Protein farnesyltransferase/geranylgeranyltransferase type-1 subunit alpha (RAM2), Saccharomyces cerevisiae

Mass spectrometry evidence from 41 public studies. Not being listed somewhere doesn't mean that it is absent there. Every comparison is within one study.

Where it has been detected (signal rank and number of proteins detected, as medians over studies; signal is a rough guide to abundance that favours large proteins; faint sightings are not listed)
cultured cells | rank 2100 of 3800 (38 studies, middle half 1700 to 2400)

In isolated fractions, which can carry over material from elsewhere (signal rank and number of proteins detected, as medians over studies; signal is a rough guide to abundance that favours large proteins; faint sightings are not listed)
cultured cells, chromatin | rank 960 of 4600 (1 study)

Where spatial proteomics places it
cytosol | yeast cells

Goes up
37 °C for 60 min vs 25 °C, Hsf1-depleted Msn2/4-deleted cells, in Saccharomyces cerevisiae cells: 2.6x (n=3)
Hsf1 depletion with Msn2/Msn4 deletion vs wild type, at 37 °C for 60 min, in Saccharomyces cerevisiae cells: 3.1x (n=3)